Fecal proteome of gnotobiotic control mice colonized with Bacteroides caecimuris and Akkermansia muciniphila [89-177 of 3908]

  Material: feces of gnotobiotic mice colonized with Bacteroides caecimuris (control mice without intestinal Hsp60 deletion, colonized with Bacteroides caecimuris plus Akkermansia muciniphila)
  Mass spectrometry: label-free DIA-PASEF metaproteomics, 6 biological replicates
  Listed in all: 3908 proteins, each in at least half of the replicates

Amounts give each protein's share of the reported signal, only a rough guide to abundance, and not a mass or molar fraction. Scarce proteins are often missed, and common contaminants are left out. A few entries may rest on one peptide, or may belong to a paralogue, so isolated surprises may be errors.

A4V03_02120 (MFS transporter) [A0A1C7GW39] from Bacteroides caecimuris: 2400 ppm; rplV (Large ribosomal subunit protein uL22) [A0A1C7H563] from Bacteroides caecimuris: 2400 ppm; uxaC (Uronate isomerase) [A0A1C7H291] from Bacteroides caecimuris: 2400 ppm; Tmem260 (Protein O-mannosyl-transferase TMEM260) [Q8BMD6] from Mus musculus: 2300 ppm; asnB (asparagine synthase (glutamine-hydrolyzing)) [A0A1C7H1N9] from Bacteroides caecimuris: 2300 ppm; A4V03_15615 (Malate dehydrogenase) [A0A1C7H2G0] from Bacteroides caecimuris: 2300 ppm; Cdh1 (Cadherin-1) [P09803] from Mus musculus: 2300 ppm; pgk (Phosphoglycerate kinase) [A0A1C7H399] from Bacteroides caecimuris: 2200 ppm; rpsH (Small ribosomal subunit protein uS8) [A0A1C7H4X9] from Bacteroides caecimuris: 2200 ppm; A4V03_17830 (Succinate dehydrogenase) [A0A1C7H5E8] from Bacteroides caecimuris: 2200 ppm; rpsE (Small ribosomal subunit protein uS5) [A0A1C7H2X2] from Bacteroides caecimuris: 2200 ppm; A4V03_14295 (Uncharacterized protein) [A0A1C7H223] from Bacteroides caecimuris: 2200 ppm; Amy2a5 (Pancreatic alpha-amylase 2a5) [P00688] from Mus musculus: 2200 ppm; A4V03_01930 (NigD-like C-terminal domain-containing protein) [A0A1C7GY13] from Bacteroides caecimuris: 2200 ppm; A4V03_14285 (SusC/RagA family TonB-linked outer membrane protein) [A0A1C7H4Y2] from Bacteroides caecimuris: 2100 ppm; A4V03_01455 (Uncharacterized protein) [A0A1C7GV11] from Bacteroides caecimuris: 2100 ppm; tpiA (Triosephosphate isomerase) [A0A1C7GVQ2] from Bacteroides caecimuris: 2100 ppm; Dpp4 (Dipeptidyl peptidase 4) [P28843] from Mus musculus: 2100 ppm; P06330 (Ig heavy chain V region AC38 205.12) from Mus musculus: 2100 ppm; A4V03_06545 (Aldose 1-epimerase) [A0A1C7H162] from Bacteroides caecimuris: 2000 ppm; rplB (Large ribosomal subunit protein uL2) [A0A1C7H4Y9] from Bacteroides caecimuris: 2000 ppm; Enpp3 (Ectonucleotide pyrophosphatase/phosphodiesterase family member 3) [Q6DYE8] from Mus musculus: 1900 ppm; Ttr (Transthyretin) [P07309] from Mus musculus: 1900 ppm.
Anxa4 (Annexin A4) [P97429] from Mus musculus: 1900 ppm; A4V03_18530 (SusC/RagA family protein) [A0A1C7H3L3] from Bacteroides caecimuris: 1900 ppm; A4V03_17905 (SusD/RagB family nutrient-binding outer membrane lipoprotein) [A0A1C7H3S6] from Bacteroides caecimuris: 1900 ppm; A4V03_14325 (SusD/RagB family nutrient-binding outer membrane lipoprotein) [A0A1C7H1Z7] from Bacteroides caecimuris: 1800 ppm; A4V03_00945 (SusC/RagA family protein) [A0A1C7GWZ7] from Bacteroides caecimuris: 1800 ppm; Pnlip (Pancreatic triacylglycerol lipase) [Q6P8U6] from Mus musculus: 1800 ppm; A4V03_12635 (RagB/SusD family nutrient uptake outer membrane protein) [A0A1C7H3E5] from Bacteroides caecimuris: 1800 ppm; A4V03_17910 (Bacteroidetes PKD-like domain-containing protein) [A0A1C7H5Z6] from Bacteroides caecimuris: 1700 ppm; A4V03_00235 (endo-1,4-beta-xylanase) [A0A1C7GWN0] from Bacteroides caecimuris: 1700 ppm; Defa22/Defa21 (Alpha-defensin 22) [Q8C1N8] from Mus musculus: 1700 ppm; A4V03_14305 (SusC/RagA family TonB-linked outer membrane protein) [A0A1C7H5J0] from Bacteroides caecimuris: 1700 ppm; Cpa1 (Carboxypeptidase A1) [Q7TPZ8] from Mus musculus: 1700 ppm; rplO (Large ribosomal subunit protein uL15) [A0A1C7H5S6] from Bacteroides caecimuris: 1700 ppm; Nebl (Nebulette) [Q0II04] from Mus musculus: 1700 ppm; A4V03_01975 (Cytosol non-specific dipeptidase) [A0A1C7GW84] from Bacteroides caecimuris: 1700 ppm; Dpep1 (Dipeptidase 1) [P31428] from Mus musculus: 1700 ppm; A4V03_18515 (DUF4987 domain-containing protein) [A0A1C7H6G0] from Bacteroides caecimuris: 1700 ppm; A4V03_11580 (Phosphoglucomutase) [A0A1C7H3K1] from Bacteroides caecimuris: 1600 ppm; A4V03_14300 (SusD/RagB family nutrient-binding outer membrane lipoprotein) [A0A1C7H452] from Bacteroides caecimuris: 1600 ppm; A4V03_19060 (Beta-galactosidase) [A0A1C7H6B0] from Bacteroides caecimuris: 1600 ppm; A4V03_14565 (O-acetylhomoserine aminocarboxypropyltransferase) [A0A1C7H1T9] from Bacteroides caecimuris: 1600 ppm; A4V03_11465 (DUF4465 domain-containing protein) [A0A1C7H3H9] from Bacteroides caecimuris: 1600 ppm; Pepd (Xaa-Pro dipeptidase) [Q11136] from Mus musculus: 1600 ppm.
A4V03_14330 (Uncharacterized protein) [A0A1C7H1T8] from Bacteroides caecimuris: 1600 ppm; araA (L-arabinose isomerase) [A0A1C7GY43] from Bacteroides caecimuris: 1600 ppm; A4V03_10155 (Glutamate synthase [NADPH] large chain) [A0A1C7H003] from Bacteroides caecimuris: 1600 ppm; A4V03_12135 (Cytosol non-specific dipeptidase) [A0A1C7H358] from Bacteroides caecimuris: 1600 ppm; Serpina3k/Serpina3m/Serpina3n (Serine protease inhibitor A3K) [P07759] from Mus musculus: 1500 ppm; Ubb/Ubc/Rps27a/… (Polyubiquitin-B) [P0CG49] from Mus musculus: 1500 ppm; A4V03_11070 (Ferritin) [A0A1C7H569] from Bacteroides caecimuris: 1500 ppm; A4V03_02845 (4-alpha-glucanotransferase) [A0A1C7GWB4] from Bacteroides caecimuris: 1500 ppm; Enpep (Glutamyl aminopeptidase) [P16406] from Mus musculus: 1500 ppm; groEL (Chaperonin GroEL) [A0A1C7H189] from Bacteroides caecimuris: 1500 ppm; rpsT (Small ribosomal subunit protein bS20) [A0A1C7H4N9] from Bacteroides caecimuris: 1500 ppm; tuf (Elongation factor Tu) [B2UQY9] from Akkermansia muciniphila: 1500 ppm; rplY (Large ribosomal subunit protein bL25) [A0A1C7GZY6] from Bacteroides caecimuris: 1400 ppm; secD (Multifunctional fusion protein) [A0A1C7H662] from Bacteroides caecimuris: 1400 ppm; Actbl2 (Beta-actin-like protein 2) [Q8BFZ3] from Mus musculus: 1400 ppm; Lap3 (Cytosol aminopeptidase) [Q9CPY7] from Mus musculus: 1400 ppm; rplA (Large ribosomal subunit protein uL1) [A0A1C7H2T7] from Bacteroides caecimuris: 1400 ppm; ilvC (Ketol-acid reductoisomerase) [A0A1C7H7H5] from Bacteroides caecimuris: 1400 ppm; Ada (Adenosine deaminase) [P03958] from Mus musculus: 1400 ppm; rpsP (Small ribosomal subunit protein bS16) [A0A1C7H048] from Bacteroides caecimuris: 1400 ppm; A4V03_00205 (Glycoside hydrolase 43 family protein) [A0A1C7GWL9] from Bacteroides caecimuris: 1400 ppm; Cs (Citrate synthase, mitochondrial) [Q9CZU6] from Mus musculus: 1400 ppm; A4V03_15525 (Glucokinase) [A0A1C7H2L7] from Bacteroides caecimuris: 1400 ppm.
A4V03_00175 (Glycoside hydrolase) [A0A1C7H6I0] from Bacteroides caecimuris: 1400 ppm; Clps (Colipase) [Q9CQC2] from Mus musculus: 1400 ppm; galK (Galactokinase) [A0A1C7GZW6] from Bacteroides caecimuris: 1400 ppm; gpmI (2,3-bisphosphoglycerate-independent phosphoglycerate mutase) [A0A1C7H6I9] from Bacteroides caecimuris: 1400 ppm; gcvH (Glycine cleavage system H protein) [A0A1C7H4H1] from Bacteroides caecimuris: 1400 ppm; A4V03_15635 (Porin family protein) [A0A1C7H8I4] from Bacteroides caecimuris: 1400 ppm; A4V03_13930 (Elongation factor G) [A0A1C7H0W9] from Bacteroides caecimuris: 1300 ppm; A4V03_12560 (Outer membrane protein beta-barrel domain-containing protein) [A0A1C7H183] from Bacteroides caecimuris: 1300 ppm; A4V03_13875 (Sugar phosphate isomerase) [A0A1C7H4R4] from Bacteroides caecimuris: 1300 ppm; Cdhr5 (Cadherin-related family member 5) [Q8VHF2] from Mus musculus: 1300 ppm; A4V03_18510 (BACON domain-containing protein) [A0A1C7H422] from Bacteroides caecimuris: 1300 ppm; A4V03_06435 (TonB-dependent receptor) [A0A1C7GZT6] from Bacteroides caecimuris: 1300 ppm; A4V03_09520 (PorT family protein) [A0A1C7GYU3] from Bacteroides caecimuris: 1300 ppm; A4V03_02910 (Peptidase M16) [A0A1C7GY51] from Bacteroides caecimuris: 1300 ppm; A4V03_01055 (Peptidase M13) [A0A1C7GX19] from Bacteroides caecimuris: 1300 ppm; kbl (2-amino-3-ketobutyrate coenzyme A ligase) [A0A1C7H3B2] from Bacteroides caecimuris: 1300 ppm; A4V03_06505 (transketolase) [A0A1C7GYC2] from Bacteroides caecimuris: 1300 ppm; deoC (Deoxyribose-phosphate aldolase) [A0A1C7H3N5] from Bacteroides caecimuris: 1300 ppm; A4V03_03070 (Small ribosomal subunit protein bS1) [A0A1C7GVT3] from Bacteroides caecimuris: 1300 ppm; rpoA (DNA-directed RNA polymerase subunit alpha) [A0A1C7H547] from Bacteroides caecimuris: 1300 ppm.